Lipids in blood plasma of untrained obese adults (Homo sapiens), negative-mode lipidomics

Plasma from obese adults was collected at the first visit of a mild-intensity exercise training study, before training. Lipids were measured by reversed-phase liquid chromatography–mass spectrometry in negative ion mode.

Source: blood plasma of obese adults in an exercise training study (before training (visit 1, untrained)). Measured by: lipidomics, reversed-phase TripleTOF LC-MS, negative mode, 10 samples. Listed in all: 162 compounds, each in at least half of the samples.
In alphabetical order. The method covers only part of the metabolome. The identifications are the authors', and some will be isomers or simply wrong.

Arachidonic acid; CerP 32:1; CerP 33:1; CerP 34:1; CerP 34:2; CerP 40:1; CerP 42:1; CerP 42:2; CL 70:1; CL 70:5; CL 72:5; CL 74:5; CL 74:7; CL 76:3; CL 76:5; CL 78:5; FA 16:0; FA 18:0; FA 18:1; FA 18:2; FA 20:0; FA 20:1; FA 20:2; FA 22:0; FA 22:1; FA 22:2; FA 22:3; FA 24:0; FA 24:1; FA 24:2.
FA 24:3; LPE 16:0; LPE 16:1; LPE 18:0; LPE 20:3; LPE 22:4; PA 34:1; PA 34:2; PA 36:3; PA 36:4; PA 38:5; PA 38:6; PC 26:0; PC 28:0; PC 29:0; PC 30:1; PC 31:1; PC 32:0; PC 32:1; PC 32:2; PC 33:0; PC 33:1; PC 33:2; PC 34:1; PC 34:3; PC 34:4; PC 35:1; PC 35:2; PC 36:1; PC 36:2.
PC 36:3; PC 36:5; PC 37:2; PC 37:3; PC 37:4; PC 37:5; PC 38:2; PC 38:3; PC 38:4; PC 38:5; PC 38:6; PC 38:7; PC 40:3; PC 40:4; PC 40:5; PC 40:6; PC 40:7; PC 40:8; PC 44:5; PE 30:0; PE 32:0; PE 32:1; PE 32:2; PE 33:0; PE 33:1; PE 33:2; PE 34:0; PE 34:1; PE 34:2; PE 34:3.
PE 34:4; PE 35:1; PE 35:2; PE 35:3; PE 35:4; PE 36:0; PE 36:1; PE 36:3; PE 36:4; PE 36:5; PE 37:2; PE 37:3; PE 37:4; PE 37:6; PE 38:1; PE 38:2; PE 38:3; PE 38:4; PE 38:5; PE 38:6; PE 38:7; PE 40:2; PE 40:3; PE 40:4; PE 40:5; PE 40:6; PE 40:7; PE 40:8; PE P-32:0; PE P-32:1.
PE P-34:0; PE P-34:1; PE P-34:3; PE P-36:0; PE P-36:1; PE P-36:2; PE P-36:3; PE P-36:4; PE P-36:5; PE P-38:1; PE P-38:2; PE P-38:3; PE P-38:4; PE P-38:5; PE P-38:6; PE P-40:3; PE P-40:4; PE P-40:5; PE P-40:6; PE P-42:5; PE P-42:6; PG 32:0; PG 33:0; PG 34:2; PG 36:0; PG 36:2; PG 38:4; PI 32:1; PI 34:1; PI 34:2.
PI 35:2; PI 36:1; PI 36:2; PI 36:3; PI 36:4; PI 38:3; PI 38:4; PI 38:5; PI 38:6; PI 40:5; PI 40:6; PS 38:4.

Phosphatidylcholines, phosphatidylethanolamines, ethanolamine plasmalogens and phosphatidylinositols make up most species. Cardiolipins are mitochondrial lipids that are normally scarce in plasma, so their assignments here deserve caution. Species are given as summed chain compositions.